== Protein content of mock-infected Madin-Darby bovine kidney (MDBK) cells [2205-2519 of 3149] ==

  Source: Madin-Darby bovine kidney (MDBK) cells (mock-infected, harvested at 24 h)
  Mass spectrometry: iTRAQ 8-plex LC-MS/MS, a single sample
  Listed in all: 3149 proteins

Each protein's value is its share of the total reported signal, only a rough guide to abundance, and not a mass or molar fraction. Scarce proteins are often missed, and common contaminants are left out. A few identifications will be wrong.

rank	gene	protein_name	abundance (ppm)
2205	SDCBP	Syntenin	68
2206	HSDL2	Hydroxysteroid dehydrogenase-like protein 2	68
2207	ZMAT2	Zinc finger matrin-type 2	68
2208	MRC2	Mannose receptor C type 2	68
2209	CRELD2	Protein disulfide isomerase CRELD2	68
2210	ASMTL	Acetylserotonin O-methyltransferase-like	68
2211	MRPS24	Small ribosomal subunit protein uS3m	68
2212	NUP54	Nucleoporin p54	68
2213	DENR	Density-regulated protein	68
2214	SMNDC1	Survival of motor neuron-related-splicing factor 30	68
2215	NECAP2	Adaptin ear-binding coat-associated protein 2	67
2216	IFIT2	Interferon induced protein with tetratricopeptide repeats 2	67
2217	KIF3A	Kinesin-like protein	67
2218	SLC26A6	Solute carrier family 26 member 6	67
2219	Q148I0	Leydig cell tumor 10 kDa protein homolog	67
2220	LAMP2	Lysosomal associated membrane protein 2	67
2221	TGFB1I1	Transforming growth factor beta-1-induced transcript 1 protein	67
2222	NTPCR	Cancer-related nucleoside-triphosphatase homolog	67
2223	RAB18	Ras-related protein Rab-18	67
2224	TOX4	TOX high mobility group box family member 4	67
2225	PRKAG1	5'-AMP-activated protein kinase subunit gamma-1	67
2226	TMEM126A	Transmembrane protein 126A	67
2227	UCK2	Uridine-cytidine kinase	67
2228	ARL1	ADP-ribosylation factor-like protein 1	67
2229	NIF3L1	NIF3-like protein 1	67
2230	SETD3	Histone-lysine N-methyltransferase	67
2231	EIF2A	Eukaryotic translation initiation factor 2A	67
2232	SH3BP4	SH3 domain binding protein 4	67
2233	PBRM1	Polybromo 1	67
2234	PHF23	PHD finger protein 23	66
2235	PNO1	RNA-binding protein PNO1	66
2236	AP3M1	AP-3 complex subunit mu-1	66
2237	STRN	Striatin	66
2238	RCL1	RNA 3'-terminal phosphate cyclase-like protein	66
2239	CCDC25	Coiled-coil domain-containing protein 25	66
2240	DEGS1	Sphingolipid delta(4)-desaturase DES1	66
2241	HMG20A	High-mobility group 20A	66
2242	DDX39A	DEAD (Asp-Glu-Ala-Asp) box polypeptide 39 isoform 1	66
2243	FARP1	FERM, ARH/RhoGEF and pleckstrin domain protein 1	66
2244	ES1	Es1 protein	66
2245	GNAI3	G protein subunit alpha i3	66
2246	GLG1	Golgi glycoprotein 1	66
2247	POP1	POP1 homolog, ribonuclease P/MRP subunit	66
2248	CPSF3L	Related to CPSF subunits 68 kDa	66
2249	RIC8A	Chaperone Ric-8A	66
2250	POLDIP2	DNA polymerase delta interacting protein 2	66
2251	UTP15	U3 small nucleolar RNA-associated protein 15 homolog	66
2252	TMEM65	Transmembrane protein 65	66
2253	ZC3H11A	Zinc finger CCCH domain-containing protein 11A	65
2254	ARFGAP3	ADP-ribosylation factor GTPase-activating protein 3	65
2255	CCNH	Cyclin-H	65
2256	SMARCD1	SWI/SNF-related matrix-associated actin-dependent regulator of chromatin subfamily D member 1	65
2257	RFX5	Regulatory factor X5	65
2258	EXOC2	Exocyst complex component 2	65
2259	TOE1	Target of EGR1 protein 1	65
2260	EPB41L1	Erythrocyte membrane protein band 4.1 like 1	65
2261	PARP9	Poly (ADP-ribose) polymerase family, member 9	65
2262	ABLIM1	Actin binding LIM protein 1	65
2263	MAT2B	Methionine adenosyltransferase 2 subunit beta	64
2264	MAP2K4	MAP2K4 protein	64
2265	ANTXR2	Anthrax toxin receptor 2	64
2266	COPG2	Coatomer subunit gamma-2	64
2267	PSME4	Proteasome activator complex subunit 4	64
2268	PGGT1B	Geranylgeranyl transferase type-1 subunit beta	64
2269	SCAF11	SR-related CTD associated factor 11	64
2270	KDM1A	Lysine demethylase 1A	64
2271	MRPS34	28S ribosomal protein S34, mitochondrial	64
2272	ATP6V0A2	V-type proton ATPase 116 kDa subunit a 2	64
2273	TMEM236	Transmembrane protein 236	64
2274	TMED1	Transmembrane emp24 domain-containing protein 1	64
2275	CARM1	Coactivator associated arginine methyltransferase 1	64
2276	ACTR5	ARP5 actin related protein 5 homolog	64
2277	AKT1S1	AKT1S1 protein	63
2278	ALAD	Delta-aminolevulinic acid dehydratase	63
2279	SRBD1	S1 RNA binding domain 1	63
2280	PSMB10	Proteasome subunit beta type-10	63
2281	GSTA1	Glutathione S-transferase A1	63
2282	MED18	Mediator of RNA polymerase II transcription subunit 18	63
2283	KLC4	Kinesin light chain 4	63
2284	POLR2D	DNA-directed RNA polymerase II subunit RPB4	63
2285	SNF8	Vacuolar-sorting protein SNF8	63
2286	AARS2	Alanyl-tRNA synthetase 2, mitochondrial	63
2287	ERGIC1	Endoplasmic reticulum-golgi intermediate compartment 1	63
2288	PTK7	Protein tyrosine kinase 7 (inactive)	63
2289	RAPH1	Ras association (RalGDS/AF-6) and pleckstrin homology domains 1	62
2290	PITHD1	MGC159500 protein	62
2291	ascc3	Activating signal cointegrator 1 complex subunit 3	62
2292	PWP2	Uncharacterized protein	62
2293	ANP32A	Acidic leucine-rich nuclear phosphoprotein 32 family member A	62
2294	HPF1	Histone PARylation factor 1	62
2295	UPRT	Uracil phosphoribosyltransferase homolog	62
2296	THOC6	THOC6 protein	62
2297	PCYOX1	Prenylcysteine oxidase 1	62
2298	SNW1	SNW domain-containing protein 1	62
2299	bubp43	Putative ubiquitin-specific protease	62
2300	DDX50	DExD-box helicase 50	62
2301	PDIA5	Protein disulfide-isomerase A5	62
2302	ACOT2	ACOT2 protein	61
2303	TSNAX	Translin-associated protein X isoform 2	61
2304	PRMT3	PRMT3 protein	61
2305	HABP4	Hyaluronan binding protein 4	61
2306	ANKRD17	Ankyrin repeat domain 17	61
2307	ARHGEF7	Rho guanine nucleotide exchange factor 7	61
2308	XPOT	Exportin for tRNA	61
2309	SCAF1	SR-related CTD associated factor 1	61
2310	MCAT	Malonyl-CoA-acyl carrier protein transacylase	61
2311	PRKAA1	Non-specific serine/threonine protein kinase	61
2312	SART3	SART3 protein	61
2313	UBA7	UBA7 protein	61
2314	RAB12	RAB12 protein	61
2315	HIBADH	3-hydroxyisobutyrate dehydrogenase, mitochondrial	60
2316	SEC23B	Protein transport protein Sec23B	60
2317	CEMIP2	Transmembrane protein 2	60
2318	NUP160	NUP160 protein	60
2319	SKIC8	Superkiller complex protein 8	60
2320	WDR82	WD repeat domain 82	60
2321	ACOX1	Peroxisomal acyl-coenzyme A oxidase 1	60
2322	MED20	Mediator of RNA polymerase II transcription subunit 20	60
2323	ERCC6L	DNA excision repair protein ERCC-6-like	60
2324	KIDINS220	Kinase D interacting substrate 220	60
2325	COA7	Cytochrome c oxidase assembly factor 7 (putative)	60
2326	PRMT7	Protein arginine N-methyltransferase	60
2327	UBE2J1	Ubiquitin conjugating enzyme E2 J1	60
2328	PUSL1	tRNA pseudouridine synthase	60
2329	MAPKAPK2	Mitogen-activated protein kinase-activated protein kinase 2	60
2330	SDHB	Succinate dehydrogenase [ubiquinone] iron-sulfur subunit, mitochondrial	60
2331	DIS3	DIS3 homolog, exosome endoribonuclease and 3'-5' exoribonuclease	60
2332	POLA1	DNA polymerase	60
2333	SH3BGRL	Adapter SH3BGRL	60
2334	KBTBD6	Kelch repeat and BTB domain-containing protein 6	59
2335	RBBP5	RB binding protein 5, histone lysine methyltransferase complex subunit	59
2336	CMPK2	Cytidine/uridine monophosphate kinase 2	59
2337	KYAT3	Kynurenine--oxoglutarate transaminase 3	59
2338	TBC1D5	TBC1 domain family member 5	59
2339	RBM27	Uncharacterized protein	59
2340	PDE5A	cGMP-specific 3',5'-cyclic phosphodiesterase	59
2341	POLR1B	DNA-directed RNA polymerase subunit beta	59
2342	Q5EM57	LIM protein	59
2343	NDUFA11	NADH dehydrogenase [ubiquinone] 1 alpha subcomplex subunit 11	59
2344	PROSER2	LOC781700 protein	59
2345	POM121C	Uncharacterized protein	58
2346	CAMSAP1	Calmodulin regulated spectrin associated protein 1	58
2347	SCFD1	Sec1 family domain containing 1	58
2348	ACP6	Lysophosphatidic acid phosphatase type 6	58
2349	GNL3L	Guanine nucleotide-binding protein-like 3-like protein	58
2350	OTUD4	OTU deubiquitinase 4	58
2351	FAF2	FAS-associated factor 2	58
2352	TBCC	Tubulin-specific chaperone C	58
2353	TCAM1	Intercellular adhesion molecule 3	58
2354	PAK1	Serine/threonine-protein kinase PAK 1	58
2355	QKI	KH domain-containing RNA-binding protein QKI	58
2356	TMF1	TATA element modulatory factor 1	57
2357	G5E6E8	Histone H2B	57
2358	ARFGAP1	ADP-ribosylation factor GTPase activating protein 1	57
2359	MORF4L2	MORF4L2 protein	57
2360	PGRMC1	Membrane-associated progesterone receptor component 1	57
2361	NIP7	60S ribosome subunit biogenesis protein NIP7 homolog	57
2362	SEC16A	Protein transport protein sec16	57
2363	EI24	Etoposide-induced protein 2.4 homolog	57
2364	HOMER2	Homer homolog 2 (Drosophila)	57
2365	PARN	Poly(A)-specific ribonuclease PARN	57
2366	LEO1	LEO1 homolog, Paf1/RNA polymerase II complex component	57
2367	RBM7	RNA-binding protein 7	57
2368	GPD1L	Glycerol-3-phosphate dehydrogenase	57
2369	G3MYF3	Uncharacterized protein	57
2370	MRPS31	Small ribosomal subunit protein mS31	56
2371	E1B7A8	40S ribosomal protein S27	56
2372	NEDD1	Protein NEDD1	56
2373	FAM162A	Protein FAM162A	56
2374	ABCC1	Multidrug resistance-associated protein 1	56
2375	ARHGAP27	Rho GTPase activating protein 27	56
2376	MBD2	Methyl-CpG binding domain protein 2	56
2377	CSNK2A1	Casein kinase II subunit alpha	56
2378	RPRD1B	RPRD1B protein	56
2379	LOC781197	Signal peptidase complex subunit 1	55
2380	PHLDA1	PHLDA1 protein	55
2381	EXOSC2	Exosome complex component RRP4	55
2382	HGH1	HGH1 homolog	55
2383	CHTF18	CTF18, chromosome transmission fidelity factor 18 homolog	55
2384	MYH14	Myosin heavy chain 14	55
2385	TP53BP1	Tumor protein p53 binding protein 1	55
2386	ATP6V0A1	V-type proton ATPase subunit a	55
2387	ETHE1	Persulfide dioxygenase ETHE1, mitochondrial	55
2388	CCDC47	PAT complex subunit CCDC47	55
2389	CBFB	Core-binding factor beta subunit	55
2390	MOGS	Mannosyl-oligosaccharide glucosidase	55
2391	UPF2	UPF2, regulator of nonsense mediated mRNA decay	54
2392	KIF3B	Kinesin-like protein	54
2393	KDM2A	Lysine demethylase 2A	54
2394	ADA	Adenosine deaminase	54
2395	OTUD6B	OTU domain containing 6B	54
2396	MRPL4	Large ribosomal subunit protein uL4m	54
2397	UFD1	Ubiquitin fusion degradation 1 like	54
2398	GEMIN4	Gem nuclear organelle associated protein 4	54
2399	ZFYVE16	Zinc finger FYVE-type containing 16	54
2400	USP48	Ubiquitin specific peptidase 48	54
2401	MTARC2	Mitochondrial amidoxime reducing component 2	54
2402	DRAP1	Dr1-associated corepressor	54
2403	CUL4B	Cullin 4B	54
2404	EXOC7	Exocyst complex component 7	54
2405	BANF1	Barrier-to-autointegration factor	54
2406	NDC80	NDC80, kinetochore complex component	54
2407	FDX1	Adrenodoxin, mitochondrial	53
2408	TRMT61A	tRNA (adenine(58)-N(1))-methyltransferase catalytic subunit TRMT61A	53
2409	EPB41	Erythrocyte membrane protein band 4.1	53
2410	KRI1	Protein KRI1 homolog	53
2411	FMNL3	Formin like 3	53
2412	DNAJC13	DnaJ heat shock protein family (Hsp40) member C13	53
2413	TUBB3	Tubulin beta-3 chain	53
2414	NAGK	N-acetyl-D-glucosamine kinase	53
2415	SERINC1	Serine incorporator 1	53
2416	PBDC1	Polysaccharide biosynthesis domain containing 1	53
2417	NAA25	N(alpha)-acetyltransferase 25, NatB auxiliary subunit	53
2418	KEAP1	KEAP1 protein	53
2419	AP3S1	AP-3 complex subunit sigma-1	53
2420	PLEK2	PLEK2 protein	53
2421	MRPS9	Small ribosomal subunit protein uS9m	53
2422	MOCS3	Adenylyltransferase and sulfurtransferase MOCS3	53
2423	WDR5	WD repeat-containing protein 5	53
2424	ANO6	Anoctamin	53
2425	TSSC4	U5 small nuclear ribonucleoprotein TSSC4	53
2426	RALB	RALB protein	53
2427	ND5	NADH-ubiquinone oxidoreductase chain 5	53
2428	CTSC	Dipeptidyl peptidase 1	53
2429	PIN1	Peptidyl-prolyl cis-trans isomerase NIMA-interacting 1	52
2430	PPP1R10	Protein phosphatase 1 regulatory subunit 10	52
2431	NOP53	Glioma tumor suppressor candidate region gene 2	52
2432	FSTL1	Follistatin-related protein 1	52
2433	RPS6KA1	Ribosomal protein S6 kinase	52
2434	KIFBP	KIF-binding protein	52
2435	LDLR	Low-density lipoprotein receptor	52
2436	GDI1	Rab GDP dissociation inhibitor alpha	52
2437	ATL2	Atlastin GTPase 2	52
2438	SLK	STE20 like kinase	52
2439	LOC539802	Uncharacterized protein	52
2440	RAB20	RAB20, member RAS oncogene family	52
2441	MRPL2	Large ribosomal subunit protein uL2m	52
2442	FAM20B	FAM20B, glycosaminoglycan xylosylkinase	52
2443	MPP6	Membrane palmitoylated protein 6	52
2444	ATP2C1	Calcium-transporting ATPase type 2C member 1	52
2445	DNAJA3	DnaJ (Hsp40) homolog, subfamily A, member 3	52
2446	MYCBP	c-Myc-binding protein	51
2447	PTPN12	Tyrosine-protein phosphatase	51
2448	MED15	Mediator of RNA polymerase II transcription subunit 15	51
2449	MYO5B	Myosin VB	51
2450	HDHD3	Haloacid dehalogenase-like hydrolase domain-containing protein 3	51
2451	POMP	Proteasome maturation protein	51
2452	HAUS7	HAUS augmin like complex subunit 7	51
2453	G3N0N8	Uncharacterized protein	51
2454	CHMP7	CHMP7 protein	51
2455	PTPN23	Protein tyrosine phosphatase, non-receptor type 23	51
2456	PPCA	Carboxypeptidase	51
2457	KIF11	Kinesin family member 11	50
2458	PHYH	Phytanoyl-CoA dioxygenase, peroxisomal	50
2459	HIP1	Huntingtin interacting protein 1	50
2460	WASL	Wiskott-Aldrich syndrome-like	50
2461	POLR1C	DNA-directed RNA polymerases I and III subunit RPAC1	50
2462	STX8	Syntaxin-8	50
2463	SMTN	Smoothelin	50
2464	TOR1A	Torsin	50
2465	ECI1	3,2-trans-enoyl-CoA isomerase, mitochondrial	50
2466	WDR18	WD repeat-containing protein 18	50
2467	THEM4	Acyl-coenzyme A thioesterase THEM4	50
2468	NUP85	Nuclear pore complex protein Nup85	50
2469	MPST	Sulfurtransferase	50
2470	TRIM47	Tripartite motif containing 47	50
2471	TERF2IP	Telomeric repeat-binding factor 2-interacting protein 1	50
2472	TIGAR	Fructose-2,6-bisphosphatase TIGAR	50
2473	SRA1	Steroid receptor RNA activator 1	50
2474	CD9	CD9 antigen	50
2475	PPIG	PPIG protein	50
2476	THUMPD1	THUMP domain-containing protein 1	49
2477	ACTA1	Actin, alpha skeletal muscle	49
2478	MDN1	Midasin	49
2479	RPS6KB1	Ribosomal protein S6 kinase beta-1	49
2480	KIAA1671	KIAA1671	49
2481	VAMP3	Vesicle-associated membrane protein 3	49
2482	GABPA	GA binding protein transcription factor alpha subunit	49
2483	STRN3	Striatin-3	49
2484	RAP2B	RAP2B protein	49
2485	WHSC2	WHSC2 protein	49
2486	MHCLA1	LOC100126815 protein	49
2487	ILVBL	Acetolactate synthase-like protein	49
2488	AAR2	Protein AAR2 homolog	49
2489	FAR1	Fatty acyl-CoA reductase	49
2490	FOXK2	Forkhead box K2	49
2491	TTYH2	Protein tweety homolog	49
2492	SRGAP1	SLIT-ROBO Rho GTPase activating protein 1	49
2493	SBNO1	Strawberry notch homolog 1	49
2494	SMAD3	Mothers against decapentaplegic homolog	49
2495	FBXO28	F-box only protein 28	49
2496	SNAP23	Synaptosomal-associated protein	49
2497	RAB5A	Ras-related protein Rab-5A	49
2498	UBE3A	UBE3A protein	49
2499	VTI1B	Vesicle transport through interaction with t-SNAREs homolog 1B	49
2500	DHODH	Dihydroorotate dehydrogenase (quinone), mitochondrial	49
2501	LPCAT4	LPCAT4 protein	48
2502	POLR3C	DNA-directed RNA polymerase III subunit RPC3	48
2503	AKAP2	Paralemmin 2	48
2504	ENO3	Beta-enolase	48
2505	LOC100138230	LOC100138230 protein	48
2506	KIF20A	Kinesin-like protein KIF20A	48
2507	RIF1	Replication timing regulatory factor 1	48
2508	DGKA	Diacylglycerol kinase alpha	48
2509	NT5C	5', 3'-nucleotidase, cytosolic	48
2510	RTL8A	Retrotransposon Gag-like protein 8	48
2511	SYTL2	Synaptotagmin-like protein 2	48
2512	C7H19ORF43	C7H19ORF43 protein	48
2513	TMSB4X	Thymosin beta-4	48
2514	EXOSC4	Exosome complex component RRP41	48
2515	DSN1	DSN1 homolog, MIS12 kinetochore complex component	48
2516	NEMF	Nuclear export mediator factor	48
2517	TRIP6	Thyroid receptor-interacting protein 6	48
2518	FAM50A	Family with sequence similarity 50 member A	48
2519	E1BGR7	40S ribosomal protein S4	48